Title: SCYL2 SCY1 like pseudokinase 2 in Gallus gallus [A0A8V0YDP7]

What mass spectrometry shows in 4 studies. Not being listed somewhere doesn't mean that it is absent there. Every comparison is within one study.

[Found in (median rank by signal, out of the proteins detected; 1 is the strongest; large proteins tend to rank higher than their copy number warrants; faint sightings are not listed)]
- midbrain; #1600 of 5800 (1 study)
- brain; #2200 of 6300 (1 study)
- liver; #2700 of 5300 (1 study)
- DT40 cells; #3200 of 6100 (1 study)